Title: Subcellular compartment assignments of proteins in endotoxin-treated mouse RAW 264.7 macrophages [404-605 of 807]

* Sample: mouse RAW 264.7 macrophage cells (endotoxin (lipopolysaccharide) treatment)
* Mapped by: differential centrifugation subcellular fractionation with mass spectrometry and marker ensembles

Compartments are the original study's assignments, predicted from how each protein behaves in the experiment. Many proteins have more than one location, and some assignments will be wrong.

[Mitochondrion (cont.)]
* Hibch
* Hk2
* Hsd17b8
* Hsdl1
* Hspa9
* Hspd1
* Hspe1
* Htra2
* Iars2
* Idh2
* Idh3a
* Idh3b
* Idh3g
* Immt
* Ivd
* L2hgdh
* Lactb
* Lap3: annotated in UniProt as cytoplasm
* Letm1
* Lnpep: annotated in UniProt as cell membrane and endomembrane system
* Lonp1
* Lrpprc
* Maoa
* Mccc2
* Mcub
* Mdh2
* Me2
* Mecr
* Micu2
* Mrpl13
* Mrpl15
* Mrpl16
* Mrpl18
* Mrpl2
* Mrpl22
* Mrpl23
* Mrpl37
* Mrpl38
* Mrpl39
* Mrpl4
* Mrpl46
* Mrps18a
* Mrps2
* Mrps22
* Mrps26
* Mrps27
* Mrps30
* Mrps31
* Mrps35
* Mrps5
* Mrps7
* Mtarc2
* Mtch2
* Mtco2
* Mthfd2
* Mtnd4
* Mtnd5
* Mtx2
* Naxd
* Naxe
* Ndufa10
* Ndufa13
* Ndufa4
* Ndufa9
* Ndufs1
* Ndufs2
* Ndufs3
* Ndufs4
* Ndufs7
* Ndufv1
* Ndufv2
* Nfs1
* Nipsnap1
* Nipsnap3b: annotated in UniProt as cytoplasm and cytosol
* Nit2: annotated in UniProt as cytoplasm
* Nnt
* Nt5dc2
* Nt5dc3
* Oat
* Ogdh
* Oxa1l
* Oxct1
* Pcca
* Pccb
* Pck2
* Pdha1
* Pdhb
* Pdhx
* Pdk1
* Pdk3
* Pdp2
* Pgam5
* Phb1
* Phb2
* Pitrm1
* Pmpca
* Pmpcb
* Poldip2
* Ppif
* Prdx3
* Prdx5
* Ptcd3
* Pycr2
* Rars2
* Rhot1
* Rhot2
* Samm50
* Sars2
* Sdha
* Sdhb
* Sfxn1
* Sfxn3
* Shmt2
* Slc25a1
* Slc25a10
* Slc25a11
* Slc25a12
* Slc25a13
* Slc25a22
* Slc25a24
* Slc25a3
* Slc25a4
* Slc25a5
* Sod2
* Sqor
* Ssbp1
* Stoml2
* Sucla2
* Suclg1
* Suclg2
* Supv3l1
* Tbrg4
* Timm29
* Timm44
* Timm50
* Tmem11
* Tomm22
* Tomm40
* Trap1
* Tsfm
* Tufm
* Txnrd2
* Uqcrc1
* Uqcrc2
* Uqcrfs1
* Vdac1
* Vdac2
* Vdac3
* Yme1l1

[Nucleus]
* Acin1
* Actl6a
* Alyref
* Aqr
* Bcas2
* Bclaf1
* Bms1
* Bop1
* Bysl
* Cdc5l
* Cebpb
* Celf2
* Chd4
* Cherp: annotated in UniProt as cytoplasm and perinuclear region
* Chtop
* Cmas
* Cpsf1
* Cstf1
* Cstf2
* Cul4a
* Cux1
* Cyp51a1: annotated in UniProt as endoplasmic reticulum and microsome membrane
* Dcaf13
* Ddx17
* Ddx18
* Ddx24
* Ddx27
* Ddx39a
* Ddx39b
* Ddx42
* Ddx47
* Ddx51
* Ddx56
* Dhx15
* Dhx9
* Dkc1
* Dnajb6
* Ebna1bp2
* Eftud2
* Eif4a3
* Eif6
* Elavl1
* Emd
* Emg1
* Erlin2: annotated in UniProt as endoplasmic reticulum
* Exosc10
* Exosc3
* Fbl
* Fbll1
* Ftsj3
* Gatad2b
* Gnl3
* Gnl3l